**Protein content of normal human adrenal gland collected at autopsy (1 to 357 of 3579)**

Histologically normal adrenal glands were obtained at autopsy, and tissue from several donors was pooled before label-free LC-MS/MS. The adrenal cortex synthesizes cortisol, aldosterone and adrenal androgens from cholesterol. The medulla produces catecholamines.

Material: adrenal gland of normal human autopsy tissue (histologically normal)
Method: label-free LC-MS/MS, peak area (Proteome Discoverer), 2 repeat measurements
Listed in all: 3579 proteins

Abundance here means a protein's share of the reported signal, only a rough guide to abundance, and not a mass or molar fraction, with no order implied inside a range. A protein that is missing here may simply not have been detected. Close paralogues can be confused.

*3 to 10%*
symbol	protein
ALB	Albumin
HBB	Hemoglobin subunit beta

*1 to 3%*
gene_name	description
ACTA2	Actin, aortic smooth muscle
ACTB	Actin, cytoplasmic 1
ACTBL2	Beta-actin-like protein 2
AKR1B1	Aldo-keto reductase family 1 member B1
H2AC20	Histone H2A type 2-C
H2AC6	Histone H2A type 1-C
H4C1	Histone H4
HBA1	Hemoglobin subunit alpha
HBD	Hemoglobin subunit delta

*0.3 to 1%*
gene	protein_name
ATP5F1A	ATP synthase F(1) complex subunit alpha, mitochondrial
ATP5F1B	ATP synthase F(1) complex subunit beta, mitochondrial
CTSD	Cathepsin D
CYP11A1	Cholesterol side-chain cleavage enzyme, mitochondrial
CYP17A1	Steroid 17-alpha-hydroxylase/17,20 lyase
EEF1A1	Elongation factor 1-alpha 1
EPHX1	Epoxide hydrolase 1
GAPDH	Glyceraldehyde-3-phosphate dehydrogenase
H2AC21	Histone H2A type 2-B
H2AX	Histone H2AX
H2AZ1	Histone H2A.Z
H2BC1	Histone H2B type 1-A
H2BC12	Histone H2B type 1-K
H2BC26	Histone H2B type 3-B
HSD3B1	3 beta-hydroxysteroid dehydrogenase/Delta 5-->4-isomerase type 1
HSD3B2	3 beta-hydroxysteroid dehydrogenase/Delta 5-->4-isomerase type 2
HSP90AA1	Heat shock protein HSP 90-alpha
HSP90AB1	Heat shock protein HSP 90-beta
HSPA8	Heat shock cognate 71 kDa protein
HSPD1	60 kDa heat shock protein, mitochondrial
HSPE1	10 kDa heat shock protein, mitochondrial
IGHG1	Immunoglobulin heavy constant gamma 1
MDH2	Malate dehydrogenase, mitochondrial
MIF	Macrophage migration inhibitory factor
PEBP1	Phosphatidylethanolamine-binding protein 1
PRDX2	Peroxiredoxin-2
PRDX3	Thioredoxin-dependent peroxide reductase, mitochondrial
TUBA1C	Tubulin alpha-1C chain
TUBA3D	Tubulin alpha-3D chain
TUBA4A	Tubulin alpha-4A chain
TUBA8	Tubulin alpha-8 chain
VIM	Vimentin

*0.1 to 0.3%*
symbol	name
ACADVL	Very long-chain specific acyl-CoA dehydrogenase, mitochondrial
ACAT1	Acetyl-CoA acetyltransferase, mitochondrial
ACTN1	Alpha-actinin-1
ACTN4	Alpha-actinin-4
ADH1A	Alcohol dehydrogenase 1A
ADH1B	All-trans-retinol dehydrogenase [NAD(+)] ADH1B
ADH1C	Alcohol dehydrogenase 1C
AKR1B15	Aldo-keto reductase family 1 member B15
ALDH1A1	Aldehyde dehydrogenase 1A1
ALDH2	Aldehyde dehydrogenase, mitochondrial
ALDH3A2	Aldehyde dehydrogenase family 3 member A2
ANXA2	Annexin A2
ANXA5	Annexin A5
ANXA6	Annexin A6
BGN	Biglycan
CALM2	Calmodulin-2
COL6A1	Collagen alpha-1(VI) chain
COL6A2	Collagen alpha-2(VI) chain
COL6A3	Collagen alpha-3(VI) chain
CS	Citrate synthase, mitochondrial
CYP11B1	Cytochrome P450 11B1, mitochondrial
CYP11B2	Cytochrome P450 11B2, mitochondrial
CYP21A2	Steroid 21-hydroxylase
DCN	Decorin
DECR1	2,4-dienoyl-CoA reductase [(3E)-enoyl-CoA-producing], mitochondrial
DES	Desmin
ECH1	Delta(3,5)-Delta(2,4)-dienoyl-CoA isomerase, mitochondrial
EEF1A2	Elongation factor 1-alpha 2
ENO1	Alpha-enolase
ETFA	Electron transfer flavoprotein subunit alpha, mitochondrial
FBN1	Fibrillin-1
FDX1	Adrenodoxin, mitochondrial
FDXR	NADPH:adrenodoxin oxidoreductase, mitochondrial
FGB	Fibrinogen beta chain
FGG	Fibrinogen gamma chain
GFAP	Glial fibrillary acidic protein
GPI	Glucose-6-phosphate isomerase
GSTA1	Glutathione S-transferase A1
GSTM1	Glutathione S-transferase Mu 1
GSTM4	Glutathione S-transferase Mu 4
GSTP1	Glutathione S-transferase P
H1-3	Histone H1.3
H1-4	Histone H1.4
H2BC19P	Putative histone H2B type 2-D
H3-3A	Histone H3.3
H3C15	Histone H3.2
HADHA	Trifunctional enzyme subunit alpha, mitochondrial
HADHB	Trifunctional enzyme subunit beta, mitochondrial
HPX	Hemopexin
HSP90B1	Endoplasmin
HSPA1B	Heat shock 70 kDa protein 1B
HSPA1L	Heat shock 70 kDa protein 1-like
HSPA5	Endoplasmic reticulum chaperone BiP
HSPA6	Heat shock 70 kDa protein 6
HSPA9	Stress-70 protein, mitochondrial
HSPB1	Heat shock protein beta-1
IGHA1	Immunoglobulin heavy constant alpha 1
IGHG2	Immunoglobulin heavy constant gamma 2
IGHG3	Immunoglobulin heavy constant gamma 3
IGHG4	Immunoglobulin heavy constant gamma 4
IGKC	Immunoglobulin kappa constant
KRT85	Keratin, type II cuticular Hb5
LGALS1	Galectin-1
LMNA	Prelamin-A/C
LUM	Lumican
MDH1	Malate dehydrogenase, cytoplasmic
MGST1	Microsomal glutathione S-transferase 1
MYH11	Myosin-11
MYH14	Myosin-14
MYH9	Myosin-9
MYL6	Myosin light polypeptide 6
MYL6B	Myosin light chain 6B
NEFH	Neurofilament heavy polypeptide
NEFL	Neurofilament light polypeptide
NEFM	Neurofilament medium polypeptide
P4HB	Protein disulfide-isomerase
PARK7	Parkinson disease protein 7
PFN1	Profilin-1
PGAM1	Phosphoglycerate mutase 1
PGK1	Phosphoglycerate kinase 1
PHB1	Prohibitin 1
PKM	Pyruvate kinase PKM
PPIA	Peptidyl-prolyl cis-trans isomerase A
PPIB	Peptidyl-prolyl cis-trans isomerase B
PRDX1	Peroxiredoxin-1
PRDX5	Peroxiredoxin-5, mitochondrial
PRDX6	Peroxiredoxin-6
PSAP	Prosaposin
RAB1A	Ras-related protein Rab-1A
RAB1B	Ras-related protein Rab-1B
RPL23	Large ribosomal subunit protein uL14
SERPINA1	Alpha-1-antitrypsin
SLC25A3	Solute carrier family 25 member 3
SOD1	Superoxide dismutase [Cu-Zn]
SULT2A1	Sulfotransferase 2A1
TF	Serotransferrin
TPI1	Triosephosphate isomerase
TPM1	Tropomyosin alpha-1 chain
TPM2	Tropomyosin beta chain
TPM3	Tropomyosin alpha-3 chain
TPM4	Tropomyosin alpha-4 chain
TPP1	Tripeptidyl-peptidase 1
TRAP1	Heat shock protein 75 kDa, mitochondrial
TUBB	Tubulin beta chain
TUBB2A	Tubulin beta-2A chain
TUBB2B	Tubulin beta-2B chain
TUBB3	Tubulin beta-3 chain
TUBB4A	Tubulin beta-4A chain
TUBB4B	Tubulin beta-4B chain
TUBB6	Tubulin beta-6 chain
VAT1	Synaptic vesicle membrane protein VAT-1 homolog
VDAC1	Non-selective voltage-gated ion channel VDAC1
VDAC2	Non-selective voltage-gated ion channel VDAC2
YWHAE	14-3-3 protein epsilon
YWHAZ	14-3-3 protein zeta/delta

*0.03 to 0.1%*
gene_name	name
A2M	Alpha-2-macroglobulin
ACO2	Aconitate hydratase, mitochondrial
ACTN2	Alpha-actinin-2
ACTN3	Alpha-actinin-3
AIFM1	Apoptosis-inducing factor 1, mitochondrial
ALAD	Delta-aminolevulinic acid dehydratase
ALDH1A2	Retinal dehydrogenase 2
ALDH1A3	Retinaldehyde dehydrogenase 3
ALDH1B1	Aldehyde dehydrogenase X, mitochondrial
ALDH3A1	Aldehyde dehydrogenase, dimeric NADP-preferring
ALDH3B1	Aldehyde dehydrogenase family 3 member B1
ALDH7A1	Alpha-aminoadipic semialdehyde dehydrogenase
ALDH8A1	2-aminomuconic semialdehyde dehydrogenase
ALDH9A1	4-trimethylaminobutyraldehyde dehydrogenase
ALDOA	Fructose-bisphosphate aldolase A
ANXA1	Annexin A1
AOC3	Amine oxidase [copper-containing] 3
AOX1	Aldehyde oxidase
APOA1	Apolipoprotein A-I
APOD	Apolipoprotein D
APOE	Apolipoprotein E
APOH	Beta-2-glycoprotein 1
ATP1A1	Sodium/potassium-transporting ATPase subunit alpha-1
ATP1A3	Sodium/potassium-transporting ATPase subunit alpha-3
ATP5F1C	ATP synthase F(1) complex subunit gamma, mitochondrial
ATP5PD	ATP synthase peripheral stalk subunit d, mitochondrial
ATP5PO	ATP synthase peripheral stalk subunit OSCP, mitochondrial
C3	Complement C3
C4A	Complement C4-A
C4B	Complement C4-B
CA1	Carbonic anhydrase 1
CALR	Calreticulin
CANX	Calnexin
CAPZA1	F-actin-capping protein subunit alpha-1
CAT	Catalase
CBR1	Carbonyl reductase [NADPH] 1
CCT4	T-complex protein 1 subunit delta
CCT8	T-complex protein 1 subunit theta
CD9	CD9 antigen
CHGA	Chromogranin-A
CHGB	Secretogranin-1
CKB	Creatine kinase B-type
CLTC	Clathrin heavy chain 1
CLU	Clusterin
COMT	Catechol O-methyltransferase
COX4I1	Cytochrome c oxidase subunit 4 isoform 1, mitochondrial
COX5B	Cytochrome c oxidase subunit 5B, mitochondrial
COX7A2	Cytochrome c oxidase subunit 7A2, mitochondrial
CRMP1	Dihydropyrimidinase-related protein 1
CSTB	Cystatin-B
CYB5R3	NADH-cytochrome b5 reductase 3
CYC1	Cytochrome c1, heme protein, mitochondrial
DHCR24	Delta(24)-sterol reductase
DLD	Dihydrolipoyl dehydrogenase, mitochondrial
DLST	Dihydrolipoyllysine-residue succinyltransferase component of 2-oxoglutarate dehydrogenase complex, mitochondrial
DPYSL2	Dihydropyrimidinase-related protein 2
DYNLL1	Dynein light chain 1, cytoplasmic
EEF2	Elongation factor 2
ENO3	Beta-enolase
ETFB	Electron transfer flavoprotein subunit beta
EZR	Ezrin
FBN2	Fibrillin-2
FGA	Fibrinogen alpha chain
FH	Fumarate hydratase, mitochondrial
FLNA	Filamin-A
GANAB	Neutral alpha-glucosidase AB
GDI2	Rab GDP dissociation inhibitor beta
GLB1	Beta-galactosidase
GLUD1	Glutamate dehydrogenase 1, mitochondrial
GLUD2	Glutamate dehydrogenase 2, mitochondrial
GNA12	Guanine nucleotide-binding protein subunit alpha-12
GNAI2	Guanine nucleotide-binding protein G(i) subunit alpha-2
GNAL	Guanine nucleotide-binding protein G(olf) subunit alpha
GNAT2	Guanine nucleotide-binding protein G(t) subunit alpha-2
GNB2	Guanine nucleotide-binding protein G(I)/G(S)/G(T) subunit beta-2
GOT2	Aspartate aminotransferase, mitochondrial
GRHPR	Glyoxylate reductase/hydroxypyruvate reductase
GSN	Gelsolin
GSTM2	Glutathione S-transferase Mu 2
GSTM5	Glutathione S-transferase Mu 5
H1-1	Histone H1.1
H1-6	Histone H1t
HACD3	Very-long-chain (3R)-3-hydroxyacyl-CoA dehydratase 3
HIBADH	3-hydroxyisobutyrate dehydrogenase, mitochondrial
HMGB1	High mobility group protein B1
HNRNPA2B1	Heterogeneous nuclear ribonucleoproteins A2/B1
HNRNPD	Heterogeneous nuclear ribonucleoprotein D0
HNRNPH1	Heterogeneous nuclear ribonucleoprotein H
HNRNPH2	Heterogeneous nuclear ribonucleoprotein H2
HNRNPK	Heterogeneous nuclear ribonucleoprotein K
HNRNPU	Heterogeneous nuclear ribonucleoprotein U
HP	Haptoglobin
HPR	Haptoglobin-related protein
HSD17B11	Estradiol 17-beta-dehydrogenase 11
HSD17B4	Peroxisomal multifunctional enzyme type 2
HSDL2	Hydroxysteroid dehydrogenase-like protein 2
HSP90AA5P	Putative heat shock protein HSP 90-alpha A5
HSP90AB3P	Putative heat shock protein HSP 90-beta-3
HSPB6	Heat shock protein beta-6
IDH1	Isocitrate dehydrogenase [NADP] cytoplasmic
IGHA2	Immunoglobulin heavy constant alpha 2
IGLC2	Immunoglobulin lambda constant 2
IGLC7	Immunoglobulin lambda constant 7
IGLL5	Immunoglobulin lambda-like polypeptide 5
IMMT	MICOS complex subunit MIC60
INA	Alpha-internexin
KRT5	Keratin, type II cytoskeletal 5
KRT6A	Keratin, type II cytoskeletal 6A
KRT6B	Keratin, type II cytoskeletal 6B
KRT7	Keratin, type II cytoskeletal 7
KRT79	Keratin, type II cytoskeletal 79
KRT8	Keratin, type II cytoskeletal 8
LDHA	L-lactate dehydrogenase A chain
LDHB	L-lactate dehydrogenase B chain
LONP1	Lon protease homolog, mitochondrial
LRRC59	Leucine-rich repeat-containing protein 59
MACROH2A1	Core histone macro-H2A.1
MGARP	Protein MGARP
MGST2	Microsomal glutathione S-transferase 2
MSN	Moesin
MT-CO2	Cytochrome c oxidase subunit 2
MYH10	Myosin-10
MYL12A	Myosin regulatory light chain 12A
NDUFS1	NADH-ubiquinone oxidoreductase 75 kDa subunit, mitochondrial
ORM1	Alpha-1-acid glycoprotein 1
PCBP1	Poly(rC)-binding protein 1
PCBP3	Poly(rC)-binding protein 3
PCCB	Propionyl-CoA carboxylase beta chain, mitochondrial
PDIA3	Protein disulfide-isomerase A3
PDIA6	Protein disulfide-isomerase A6
PGAM2	Phosphoglycerate mutase 2
PGK2	Phosphoglycerate kinase 2
PGRMC1	Membrane-associated progesterone receptor component 1
PHB2	Prohibitin-2
PKLR	Pyruvate kinase PKLR
PPP2R1A	Serine/threonine-protein phosphatase 2A 65 kDa regulatory subunit A alpha isoform
PRELP	Prolargin
PRPH	Peripherin
RAB10	Ras-related protein Rab-10
RAB12	Ras-related protein Rab-12
RAB13	Ras-related protein Rab-13
RAB15	Ras-related protein Rab-15
RAB33B	Ras-related protein Rab-33B
RAB35	Ras-related protein Rab-35
RAB37	Ras-related protein Rab-37
RAB39B	Ras-related protein Rab-39B
RAB43	Ras-related protein Rab-43
RAB8A	Ras-related protein Rab-8A
RAB8B	Ras-related protein Rab-8B
RACK1	Small ribosomal subunit protein RACK1
RAP1A	Ras-related protein Rap-1A
RAP1B	Ras-related protein Rap-1b
RAP1BL	Ras-related protein Rap-1b-like protein
RDX	Radixin
RPL12	Large ribosomal subunit protein uL11
RPL14	Large ribosomal subunit protein eL14
RPL18	Large ribosomal subunit protein eL18
RPLP0	Large ribosomal subunit protein uL10
RPLP1	Large ribosomal subunit protein P1
RPLP2	Large ribosomal subunit protein P2
RPN1	Dolichyl-diphosphooligosaccharide--protein glycosyltransferase subunit 1
RPN2	Dolichyl-diphosphooligosaccharide--protein glycosyltransferase subunit 2
RPS27A	Ubiquitin-ribosomal protein eS31 fusion protein
RPS8	Small ribosomal subunit protein eS8
RPSA	Small ribosomal subunit protein uS2
S100A6	Protein S100-A6
SCCPDH	Saccharopine dehydrogenase-like oxidoreductase
SDHA	Succinate dehydrogenase [ubiquinone] flavoprotein subunit, mitochondrial
SERPINH1	Serpin H1
SFN	14-3-3 protein sigma
SLC25A5	ADP/ATP translocase 2
SLC25A6	ADP/ATP translocase 3
SLC4A1	Band 3 anion transport protein
SPTAN1	Spectrin alpha chain, non-erythrocytic 1
SPTBN1	Spectrin beta chain, non-erythrocytic 1
SPTBN4	Spectrin beta chain, non-erythrocytic 4
ST13	Hsc70-interacting protein
SUCLG1	Succinate--CoA ligase [ADP/GDP-forming] subunit alpha, mitochondrial
SURF4	Surfeit locus protein 4
SYPL1	Synaptophysin-like protein 1
TKT	Transketolase
TLN1	Talin-1
TMEM109	Voltage-gated monoatomic cation channel TMEM109
TMEM205	Transmembrane protein 205
TMT1A	Thiol S-methyltransferase TMT1A
TST	Thiosulfate sulfurtransferase
TUFM	Elongation factor Tu, mitochondrial
UBA1	Ubiquitin-like modifier-activating enzyme 1
UQCRC1	Cytochrome b-c1 complex subunit 1, mitochondrial
UQCRC2	Cytochrome b-c1 complex subunit 2, mitochondrial
VCL	Vinculin
VCP	Transitional endoplasmic reticulum ATPase
VDAC3	Non-selective voltage-gated ion channel VDAC3
VTN	Vitronectin
XPNPEP3	Xaa-Pro aminopeptidase 3
YWHAB	14-3-3 protein beta/alpha
YWHAG	14-3-3 protein gamma
YWHAH	14-3-3 protein eta
YWHAQ	14-3-3 protein theta

The cortical steroidogenic pathway is prominent: cholesterol side-chain cleavage enzyme (CYP11A1), 3-beta-hydroxysteroid dehydrogenases (HSD3B1, HSD3B2) and steroid 17-alpha-hydroxylase (CYP17A1) all rank near the top. Mitochondrial proteins such as ATP synthase subunits and HSPD1 are also abundant, consistent with mitochondria-rich steroid-producing cells. Hemoglobin and albumin reflect the gland's rich blood supply.